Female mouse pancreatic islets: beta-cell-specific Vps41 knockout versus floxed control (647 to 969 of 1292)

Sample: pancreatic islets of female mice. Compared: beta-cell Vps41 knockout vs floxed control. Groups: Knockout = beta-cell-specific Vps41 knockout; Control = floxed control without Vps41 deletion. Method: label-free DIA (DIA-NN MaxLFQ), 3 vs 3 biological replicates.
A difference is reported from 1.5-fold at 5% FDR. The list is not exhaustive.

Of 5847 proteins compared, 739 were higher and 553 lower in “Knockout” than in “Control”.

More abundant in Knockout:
gene name	protein name	fold change	same direction in
Smim7	Small integral membrane protein 7	2.2×	3/3
Guf1	Translation factor Guf1, mitochondrial	2.2×	3/3
Rabgap1	Rab GTPase-activating protein 1	2.2×	3/3
Ano10	Anoctamin-10	2.2×	3/3
Oma1	Metalloendopeptidase OMA1, mitochondrial	2.2×	3/3
Rspo4	R-spondin-4	2.2×	3/3
Lss	Lanosterol synthase	2.2×	3/3
Mcfd2	Multiple coagulation factor deficiency protein 2 homolog	2.2×	3/3
P4ha2	Prolyl 4-hydroxylase subunit alpha-2	2.2×	3/3
Tpp1	Tripeptidyl-peptidase 1	2.1×	3/3
Ctsd	Cathepsin D	2.1×	3/3
Akap1	A-kinase anchor protein 1, mitochondrial	2.1×	3/3
Kcnab2	Voltage-gated potassium channel subunit beta-2	2.1×	3/3
Prom1	Prominin-1	2.1×	3/3
Gusb	Beta-glucuronidase	2.1×	3/3
Cars2	Probable cysteine--tRNA ligase, mitochondrial	2.1×	3/3
Saraf	Store-operated calcium entry-associated regulatory factor	2.1×	3/3
Rhot2	Mitochondrial Rho GTPase 2	2.1×	3/3
Itm2b	Integral membrane protein 2B	2.1×	3/3
Cyp4f16	Cytochrome P450 CYP4F16	2.1×	3/3
Mvp	Major vault protein	2.1×	3/3
Ap5z1	AP-5 complex subunit zeta-1	2.1×	3/3
Fdps	Farnesyl pyrophosphate synthase	2.1×	3/3
Epb41l2	Band 4.1-like protein 2	2.1×	3/3
Pecam1	Platelet endothelial cell adhesion molecule	2.1×	3/3
Manba	Beta-mannosidase	2.1×	3/3
Mindy3	Ubiquitin carboxyl-terminal hydrolase MINDY-3	2.1×	3/3
Ehhadh	Peroxisomal bifunctional enzyme	2.1×	3/3
Nes	Nestin	2.1×	3/3
S100a13	Protein S100-A13	2.1×	3/3
Pld3	5'-3' exonuclease PLD3	2.1×	3/3
Ly6c1	Lymphocyte antigen 6C1	2.1×	3/3
Adh1	Alcohol dehydrogenase 1	2.1×	3/3
Hsd17b11	Estradiol 17-beta-dehydrogenase 11	2.1×	3/3
Aifm2	Ferroptosis suppressor protein 1	2.1×	3/3
Dhrs1	Dehydrogenase/reductase SDR family member 1	2.1×	3/3
Pex10	Peroxisome biogenesis factor 10	2.1×	3/3
Phyh	Phytanoyl-CoA dioxygenase, peroxisomal	2.1×	3/3
Ctbp2	C-terminal-binding protein 2	2.1×	3/3
Aup1	Lipid droplet-regulating VLDL assembly factor AUP1	2.1×	3/3
Naglu	Alpha-N-acetylglucosaminidase	2.1×	3/3
Esam	Endothelial cell-selective adhesion molecule	2.1×	3/3
Slc11a2	Natural resistance-associated macrophage protein 2	2.1×	3/3
Galt	Galactose-1-phosphate uridylyltransferase	2.1×	3/3
Me1	NADP-dependent malic enzyme	2.1×	3/3
Bbs7	BBSome complex member BBS7	2.1×	3/3
Man2b2	Epididymis-specific alpha-mannosidase	2.1×	3/3
Tmem9	Proton-transporting V-type ATPase complex assembly regulator TMEM9	2×	3/3
Slc12a9	Solute carrier family 12 member 9	2×	3/3
Dcxr	L-xylulose reductase	2×	3/3
Zdhhc13	Palmitoyltransferase ZDHHC13	2×	3/3
Npc1	NPC intracellular cholesterol transporter 1	2×	3/3
Gdap2	Ganglioside-induced differentiation-associated protein 2	2×	3/3
Plbd2	Putative phospholipase B-like 2	2×	3/3
Abhd6	Monoacylglycerol lipase ABHD6	2×	3/3
Zfyve1	Zinc finger FYVE domain-containing protein 1	2×	3/3
Dbn1	Drebrin	2×	3/3
Gsn	Gelsolin	2×	3/3
Sts	Steryl-sulfatase	2×	3/3
Tmem205	Transmembrane protein 205	2×	3/3
Parp4	Protein mono-ADP-ribosyltransferase PARP4	2×	3/3
Rcn3	Reticulocalbin-3	2×	3/3
Phyhip	Phytanoyl-CoA hydroxylase-interacting protein	2×	3/3
Lpin3	Phosphatidate phosphatase LPIN3	2×	3/3
Enpp4	Bis(5'-adenosyl)-triphosphatase enpp4	2×	3/3
Cd34	Hematopoietic progenitor cell antigen CD34	2×	3/3
Tango2	Transport and Golgi organization 2 homolog	2×	3/3
Hsd17b12	Very-long-chain 3-oxoacyl-CoA reductase	2×	3/3
Rasip1	Ras-interacting protein 1	2×	3/3
Sirt3	NAD-dependent protein deacetylase sirtuin-3	2×	3/3
Ifitm2	Interferon-induced transmembrane protein 2	2×	3/3
Ppm1h	Protein phosphatase 1H	2×	3/3
Spg21	Maspardin	2×	3/3
Oplah	5-oxoprolinase	2×	3/3
Gdpd1	Lysophospholipase D GDPD1	2×	3/3
Ldha	L-lactate dehydrogenase A chain	2×	3/3
Tcn2	Transcobalamin-2	2×	3/3
Rhob	Rho-related GTP-binding protein RhoB	2×	3/3
Itm2c	Integral membrane protein 2C	2×	3/3
Rundc3a	RUN domain-containing protein 3A	2×	3/3
Sptlc2	Serine palmitoyltransferase 2	2×	3/3
Ptgs1	Prostaglandin G/H synthase 1	2×	3/3
Actg2	Actin, gamma-enteric smooth muscle	2×	3/3
Ehd2	EH domain-containing protein 2	2×	3/3
Ap5s1	AP-5 complex subunit sigma-1	2×	3/3
Ggh	Gamma-glutamyl hydrolase	2×	3/3
Traf2	TNF receptor-associated factor 2	2×	3/3
Pnpo	Pyridoxine-5'-phosphate oxidase	2×	3/3
Msn	Moesin	2×	3/3
Acsl6	Long-chain-fatty-acid--CoA ligase 6	2×	3/3
Fgl2	Fibroleukin	2×	3/3
Nudt19	Acyl-coenzyme A diphosphatase NUDT19	1.9×	3/3
Stx8	Syntaxin-8	1.9×	3/3
Mgll	Monoglyceride lipase	1.9×	3/3
Mgst3	Glutathione S-transferase 3, mitochondrial	1.9×	3/3
Creg1	Protein CREG1	1.9×	3/3
Arhgap18	Rho GTPase-activating protein 18	1.9×	3/3
Wdr81	WD repeat-containing protein 81	1.9×	3/3
Aldh2	Aldehyde dehydrogenase, mitochondrial	1.9×	3/3
Mt1	Metallothionein-1	1.9×	3/3
Camk2d	Calcium/calmodulin-dependent protein kinase type II subunit delta	1.9×	3/3
Thnsl2	Threonine synthase-like 2	1.9×	3/3
Dhfr	Dihydrofolate reductase	1.9×	3/3
Mif	Macrophage migration inhibitory factor	1.9×	3/3
Gpi	Glucose-6-phosphate isomerase	1.9×	3/3
Cryz	Quinone oxidoreductase	1.9×	3/3
Myo1e	Unconventional myosin-Ie	1.9×	3/3
Slc17a5	Sialin	1.9×	3/3
Wdfy3	WD repeat and FYVE domain-containing protein 3	1.9×	3/3
1700037H04Rik	RIKEN cDNA 1700037H04 gene	1.9×	3/3
Atp9b	Probable phospholipid-transporting ATPase IIB	1.9×	3/3
Hddc2	5'-deoxynucleotidase HDDC2	1.9×	3/3
Atg2b	Autophagy-related protein 2 homolog B	1.9×	3/3
Retreg3	Reticulophagy regulator 3	1.9×	3/3
Cnp	2',3'-cyclic-nucleotide 3'-phosphodiesterase	1.9×	3/3
Ddah2	Putative hydrolase DDAH2	1.9×	3/3
Itga1	Integrin alpha-1	1.9×	3/3
Oxct1	Succinyl-CoA:3-ketoacid coenzyme A transferase 1, mitochondrial	1.9×	3/3
Atp6ap1	V-type proton ATPase subunit S1	1.9×	3/3
Abcc4	ATP-binding cassette sub-family C member 4	1.9×	3/3
Vps26a	Vacuolar protein sorting-associated protein 26A	1.9×	3/3
Stk4	Serine/threonine-protein kinase 4	1.9×	3/3
Camkmt	Calmodulin-lysine N-methyltransferase	1.9×	3/3
Fuca1	Tissue alpha-L-fucosidase	1.9×	3/3
Serping1	Plasma protease C1 inhibitor	1.9×	3/3
Ckmt1	Creatine kinase U-type, mitochondrial	1.9×	3/3
Tm7sf3	Transmembrane 7 superfamily member 3	1.9×	3/3
Zdhhc2	Palmitoyltransferase ZDHHC2	1.9×	3/3
Cfl2	Cofilin-2	1.9×	3/3
Lpgat1	Acyl-CoA:lysophosphatidylglycerol acyltransferase 1	1.9×	3/3
Acaca	Acetyl-CoA carboxylase 1	1.9×	3/3
Cyth2	Cytohesin-2	1.9×	3/3
Pls3	Plastin-3	1.9×	3/3
Vma22	Vacuolar ATPase assembly protein VMA22	1.9×	3/3
Ace	Angiotensin-converting enzyme	1.9×	3/3
Gbp2	Guanylate-binding protein 2	1.9×	3/3
Asph	Aspartyl/asparaginyl beta-hydroxylase	1.9×	3/3
Ap3m2	AP-3 complex subunit mu-2	1.9×	3/3
Reep3	Receptor expression-enhancing protein 3	1.9×	3/3
Ddt	D-dopachrome decarboxylase	1.9×	3/3
Rras	Ras-related protein R-Ras	1.9×	3/3
Casp6	Caspase-6	1.9×	3/3
Shpk	Sedoheptulokinase	1.9×	3/3
Nln	Neurolysin, mitochondrial	1.9×	3/3
Rab34	Ras-related protein Rab-34	1.9×	3/3
Frk	Tyrosine-protein kinase FRK	1.9×	3/3
Nedd4	E3 ubiquitin-protein ligase NEDD4	1.9×	3/3
Lipa	Lysosomal acid lipase/cholesteryl ester hydrolase	1.9×	3/3
Vtn	Vitronectin	1.9×	3/3
Stx7	Syntaxin-7	1.9×	3/3
Ccz1	Vacuolar fusion protein CCZ1 homolog	1.9×	3/3
Pakap	PALM2-AKAP2 fusion protein	1.8×	3/3
Tbc1d17	TBC1 domain family member 17	1.8×	3/3
Fbxo6	F-box only protein 6	1.8×	3/3
Fah	Fumarylacetoacetase	1.8×	3/3
Pik3ca	Phosphatidylinositol 4,5-bisphosphate 3-kinase catalytic subunit alpha isoform	1.8×	3/3
Slc30a6	Zinc transporter 6	1.8×	3/3
Elmod2	ELMO domain-containing protein 2	1.8×	3/3
Clybl	Citramalyl-CoA lyase, mitochondrial	1.8×	3/3
Dhrs7b	Dehydrogenase/reductase SDR family member 7B	1.8×	3/3
Ctsc	Dipeptidyl peptidase 1	1.8×	3/3

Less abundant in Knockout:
gene	description	fold change	same direction in
Echdc2	Enoyl-CoA hydratase domain-containing protein 2, mitochondrial	1.7×	3/3
Syt13	Synaptotagmin-13	1.7×	3/3
Znf512	Zinc finger protein 512	1.7×	3/3
Pnn	Pinin	1.7×	3/3
Nebl	LIM zinc-binding domain-containing Nebulette	1.7×	3/3
Ube2a	Ubiquitin-conjugating enzyme E2 A	1.7×	3/3
Gnai3	Guanine nucleotide-binding protein G(i) subunit alpha-3	1.7×	3/3
Sec23b	Protein transport protein Sec23B	1.7×	3/3
Bet1l	BET1-like protein	1.7×	3/3
Nbdy	Negative regulator of P-body association	1.7×	3/3
Gtf2f1	General transcription factor IIF subunit 1	1.7×	3/3
Isy1	Pre-mRNA-splicing factor ISY1 homolog	1.7×	3/3
Irf2bp1	Interferon regulatory factor 2-binding protein 1	1.7×	3/3
Rbm12b2	RNA-binding protein 12B-B	1.7×	3/3
St6gal1	Beta-galactoside alpha-2,6-sialyltransferase 1	1.7×	3/3
Tra2b	Transformer-2 protein homolog beta	1.7×	3/3
Folr1	Folate receptor alpha	1.7×	3/3
Arid1a	AT-rich interactive domain-containing protein 1A	1.7×	3/3
Lsm4	U6 snRNA-associated Sm-like protein LSm4	1.7×	3/3
Trim28	Transcription intermediary factor 1-beta	1.7×	3/3
Sltm	SAFB-like transcription modulator	1.7×	3/3
Crnkl1	Crooked neck-like protein 1	1.7×	3/3
Aldh1l2	Mitochondrial 10-formyltetrahydrofolate dehydrogenase	1.7×	3/3
Atp2a2	Sarcoplasmic/endoplasmic reticulum calcium ATPase 2	1.7×	3/3
Rph3al	Rab effector Noc2	1.6×	3/3
Acin1	Apoptotic chromatin condensation inducer in the nucleus	1.6×	3/3
Arfgap3	ADP-ribosylation factor GTPase-activating protein 3	1.6×	3/3
Trmt6	tRNA (adenine(58)-N(1))-methyltransferase non-catalytic subunit TRM6	1.6×	3/3
Gatad2a	Transcriptional repressor p66 alpha	1.6×	3/3
Srsf7	Serine/arginine-rich splicing factor 7	1.6×	3/3
Gatad2b	Transcriptional repressor p66-beta	1.6×	3/3
Mfap1a/Mfap1b	Microfibrillar-associated protein 1A	1.6×	3/3
Safb	Scaffold attachment factor B1	1.6×	3/3
Mepce	7SK snRNA methylphosphate capping enzyme	1.6×	3/3
Phax	Phosphorylated adapter RNA export protein	1.6×	3/3
Sap18	Histone deacetylase complex subunit SAP18	1.6×	3/3
Mtfr1l	Mitochondrial fission regulator 1-like	1.6×	3/3
Ilf2	Interleukin enhancer-binding factor 2	1.6×	3/3
Esrp1	Epithelial splicing regulatory protein 1	1.6×	3/3
Gprin1	G protein-regulated inducer of neurite outgrowth 1	1.6×	3/3
Pcif1	mRNA (2'-O-methyladenosine-N(6)-)-methyltransferase	1.6×	3/3
Mthfd2	Bifunctional methylenetetrahydrofolate dehydrogenase/cyclohydrolase, mitochondrial	1.6×	3/3
Copz2	Coatomer subunit zeta-2	1.6×	3/3
Cda	Cytidine deaminase	1.6×	3/3
Ctnnd2	Catenin delta-2	1.6×	3/3
Glrx	Glutaredoxin-1	1.6×	3/3
Fam20c	Extracellular serine/threonine protein kinase FAM20C	1.6×	3/3
Osbpl10	Oxysterol-binding protein-related protein 10	1.6×	3/3
Nmnat3	Nicotinamide/nicotinic acid mononucleotide adenylyltransferase 3	1.6×	3/3
Akap9	A-kinase anchor protein 9	1.6×	3/3
Luc7l2	Putative RNA-binding protein Luc7-like 2	1.6×	3/3
Ppig	Peptidyl-prolyl cis-trans isomerase G	1.6×	3/3
Auh	Methylglutaconyl-CoA hydratase, mitochondrial	1.6×	3/3
Prkcb	Protein kinase C beta type	1.6×	3/3
Sin3a	Paired amphipathic helix protein Sin3a	1.6×	3/3
Ubtf	Nucleolar transcription factor 1	1.6×	3/3
Nmral1	NmrA-like family domain-containing protein 1	1.6×	3/3
Thyn1	Thymocyte nuclear protein 1	1.6×	3/3
Ugt2b34	UDP-glucuronosyltransferase	1.6×	3/3
Cpsf6	Cleavage and polyadenylation specificity factor subunit 6	1.6×	3/3
Numa1	Nuclear mitotic apparatus protein 1	1.6×	3/3
Hykk	Hydroxylysine kinase	1.6×	3/3
Khdrbs3	KH domain-containing, RNA-binding, signal transduction-associated protein 3	1.6×	3/3
Rbm39	RNA-binding protein 39	1.6×	3/3
Ak2	Adenylate kinase 2, mitochondrial	1.6×	3/3
Trmt5	tRNA (guanine(37)-N(1))-methyltransferase	1.6×	3/3
Ssrp1	FACT complex subunit SSRP1	1.6×	3/3
Aida	Axin interactor, dorsalization-associated protein	1.6×	3/3
Tor1aip1	Torsin-1A-interacting protein 1	1.6×	3/3
Mettl16	RNA N(6)-adenosine-methyltransferase METTL16	1.6×	3/3
Larp7	La-related protein 7	1.6×	3/3
Irf2bp2	Interferon regulatory factor 2-binding protein 2	1.6×	3/3
Coro2b	Coronin-2B	1.6×	3/3
Coq7	NADPH-dependent 3-demethoxyubiquinone 3-hydroxylase, mitochondrial	1.6×	3/3
Pds5b	Sister chromatid cohesion protein PDS5 homolog B	1.6×	3/3
Papola	Poly(A) polymerase alpha	1.6×	3/3
Fam120c	Constitutive coactivator of PPAR-gamma-like protein 2	1.6×	3/3
Nop10	H/ACA ribonucleoprotein complex subunit 3	1.6×	3/3
Ints1	Integrator complex subunit 1	1.6×	3/3
Sec31a	Protein transport protein Sec31A	1.6×	3/3
Cdc40	Pre-mRNA-processing factor 17	1.6×	3/3
Dnttip2	Deoxynucleotidyltransferase terminal-interacting protein 2	1.6×	3/3
Nup35	Nucleoporin NUP35	1.6×	3/3
Coa3	Cytochrome c oxidase assembly factor 3 homolog, mitochondrial	1.6×	3/3
Scgn	Secretagogin	1.6×	3/3
Kif5c	Kinesin heavy chain isoform 5C	1.6×	3/3
Atp2a3	Sarcoplasmic/endoplasmic reticulum calcium ATPase 3	1.6×	3/3
Gtf2b	Transcription initiation factor IIB	1.6×	3/3
Snrpc	U1 small nuclear ribonucleoprotein C	1.6×	3/3
Terf2	Telomeric repeat-binding factor 2	1.6×	3/3
Macroh2a2	Core histone macro-H2A.2	1.6×	3/3
Srsf3	Serine/arginine-rich splicing factor 3	1.6×	3/3
Ctnnbl1	Beta-catenin-like protein 1	1.6×	3/3
Szrd1	SUZ RNA-binding domain-containing	1.6×	3/3
H2ac4/H2ac6/H2ac7/…	Histone H2A type 1-B	1.6×	3/3
Sec24b	Sec24-related gene family, member B (S. cerevisiae)	1.6×	3/3
Rbm4b	RNA-binding protein 4B	1.6×	3/3
Smarce1	SWI/SNF-related matrix-associated actin-dependent regulator of chromatin subfamily E member 1	1.6×	3/3
Gtf2e1	General transcription factor IIE subunit 1	1.6×	3/3
Plcb4	1-phosphatidylinositol 4,5-bisphosphate phosphodiesterase	1.6×	3/3
Macroh2a1	Core histone macro-H2A.1	1.6×	3/3
Sez6l	Seizure 6-like protein	1.6×	3/3
Ddx42	ATP-dependent RNA helicase DDX42	1.6×	3/3
U2af2	Splicing factor U2AF 65 kDa subunit	1.6×	3/3
Kpna3	Importin subunit alpha-4	1.6×	3/3
Safb2	Scaffold attachment factor B2	1.6×	3/3
Tnfaip8	Tumor necrosis factor alpha-induced protein 8	1.6×	3/3
Mix23	Protein MIX23	1.6×	3/3
Ints3	Integrator complex subunit 3	1.6×	3/3
Uqcc1	Ubiquinol-cytochrome c reductase complex assembly factor 1	1.6×	3/3
Map1s	Microtubule-associated protein 1S	1.6×	3/3
Srsf5	Serine/arginine-rich splicing factor 5	1.6×	3/3
Sphkap	A-kinase anchor protein SPHKAP	1.6×	3/3
Cherp	Calcium homeostasis endoplasmic reticulum protein	1.6×	3/3
Tra2a	Transformer-2 protein homolog alpha	1.6×	3/3
Hdac2	Histone deacetylase 2	1.6×	3/3
Ppp1r8	Nuclear inhibitor of protein phosphatase 1	1.6×	3/3
Prpf40a	Pre-mRNA-processing factor 40 homolog A	1.6×	3/3
Luc7l3	Luc7-like protein 3	1.6×	3/3
Xrn2	5'-3' exoribonuclease 2	1.6×	3/3
Fbl	rRNA 2'-O-methyltransferase fibrillarin	1.6×	3/3
Exosc8	Exosome complex component RRP43	1.6×	3/3
Top1	DNA topoisomerase 1	1.6×	3/3
Cstf1	Cleavage stimulation factor subunit 1	1.6×	3/3
Nudt21	Cleavage and polyadenylation specificity factor subunit 5	1.6×	3/3
Baz1b	Tyrosine-protein kinase BAZ1B	1.6×	3/3
Rab27a	Ras-related protein Rab-27A	1.6×	3/3
Dut	Deoxyuridine 5'-triphosphate nucleotidohydrolase	1.6×	3/3
Cyb5b	Cytochrome b5 type B	1.6×	3/3
Ddx17	Probable ATP-dependent RNA helicase DDX17	1.6×	3/3
Mia2	Melanoma inhibitory activity protein 2	1.6×	3/3
Tnrc6b	Trinucleotide repeat-containing gene 6B protein	1.6×	3/3
Nhp2	H/ACA ribonucleoprotein complex subunit 2	1.6×	3/3
Arid1b	AT-rich interactive domain-containing protein 1B	1.6×	3/3
Zc3h18	Zinc finger CCCH domain-containing protein 18	1.6×	3/3
Fam98b	Protein FAM98B	1.6×	3/3
Ktn1	Kinectin	1.6×	3/3
Utp3	Something about silencing protein 10	1.6×	3/3
Cdc5l	Cell division cycle 5-like protein	1.6×	3/3
Ago1	Protein argonaute-1	1.6×	3/3
Brd1	Bromodomain-containing protein 1	1.6×	3/3
Prkar2b	cAMP-dependent protein kinase type II-beta regulatory subunit	1.6×	3/3
Tbl1xr1/Tbl1x	F-box-like/WD repeat-containing protein TBL1XR1	1.6×	3/3
Myef2	Myelin expression factor 2	1.6×	3/3
Rab28	Ras-related protein Rab-28	1.6×	3/3
Golga4	Golgin subfamily A member 4	1.6×	3/3
Rbm12	RNA-binding protein 12	1.6×	3/3
Snw1	SNW domain-containing protein 1	1.6×	3/3
Setd1a	Histone-lysine N-methyltransferase SETD1A	1.6×	3/3
Spag7	Sperm-associated antigen 7	1.6×	3/3
Nxf1	Nuclear RNA export factor 1	1.6×	3/3
Opa1	Dynamin-like GTPase OPA1, mitochondrial	1.6×	3/3
Supt16h	FACT complex subunit SPT16	1.6×	3/3
Snrnp70	U1 small nuclear ribonucleoprotein 70 kDa	1.6×	3/3
Sf3b2	Splicing factor 3B subunit 2	1.6×	3/3
Smchd1	Structural maintenance of chromosomes flexible hinge domain-containing protein 1	1.6×	3/3
Gar1	H/ACA ribonucleoprotein complex subunit 1	1.6×	3/3
Tdrkh	Tudor and KH domain-containing protein	1.6×	3/3
Ttc33	Tetratricopeptide repeat protein 33	1.6×	3/3
Tfip11	Tuftelin-interacting protein 11	1.5×	3/3
Thrap3	Thyroid hormone receptor-associated protein 3	1.5×	3/3
Ccar2	Cell cycle and apoptosis regulator protein 2	1.5×	3/3